PA14_56370 (Putative amidase/protease) in Pseudomonas aeruginosa

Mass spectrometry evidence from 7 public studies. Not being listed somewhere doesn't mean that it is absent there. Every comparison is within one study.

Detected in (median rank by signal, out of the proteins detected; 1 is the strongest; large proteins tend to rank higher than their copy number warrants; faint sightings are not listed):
- pellicle biofilm  no. 360 of 1800 (1 study)
- cultured cells  no. 660 of 2600 (6 studies, 410 to 1100)

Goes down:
- SsoPox W263I lactonase vs inactive SsoPox 5A8, in Pseudomonas aeruginosa PA14 cultures: 2.7x (n=4)
- GcL lactonase vs inactive SsoPox 5A8, in Pseudomonas aeruginosa PA14 cultures: 2.7x (n=4)
- SsoPox W263I plus GcL lactonases vs inactive SsoPox 5A8, in Pseudomonas aeruginosa PA14 cultures: 2.2x (n=4)
- nutrient-replete growth vs 48 h nitrogen starvation, in Pseudomonas aeruginosa UCBPP-PA14 cells in MOPS minimal medium: 2.3x (n=4)